## Polar metabolite changes in human A549 cells after Rickettsia parkeri infection (HILIC, negative mode)

Human A549 lung epithelial cells infected for four days with the obligate cytosolic bacterium Rickettsia parkeri were compared with mock-infected cells. Because rickettsiae have lost many biosynthetic pathways, infection can alter the host metabolite pool they draw on. Polar metabolites were measured by hydrophilic interaction chromatography with negative-mode mass spectrometry.

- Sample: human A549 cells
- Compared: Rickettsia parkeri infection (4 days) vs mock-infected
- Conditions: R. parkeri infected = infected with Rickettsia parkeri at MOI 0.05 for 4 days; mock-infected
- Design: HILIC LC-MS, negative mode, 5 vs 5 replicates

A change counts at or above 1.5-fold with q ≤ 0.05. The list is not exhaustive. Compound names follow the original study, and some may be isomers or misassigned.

Of 157 compounds tested, 4 were higher and 3 lower in “R. parkeri infected” than in “mock-infected”.

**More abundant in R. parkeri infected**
name,factor,q
Citrulline,30×,3e-09
Glu-Gln,3.5×,0.0002
Cystathionine,1.6×,0.007
Glutamine,1.6×,0.0002

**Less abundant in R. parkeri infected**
metabolite,factor,q
Arginine,1.7×,0.003
Xanthine,1.6×,0.005
4-Pyridoxic acid,1.6×,0.02

Citrulline rises most strongly while arginine falls, which could reflect increased conversion of arginine during infection. The dipeptide Glu-Gln is also clearly higher, glutamine and cystathionine are modestly higher, and xanthine and the vitamin B6 breakdown product 4-pyridoxic acid are lower.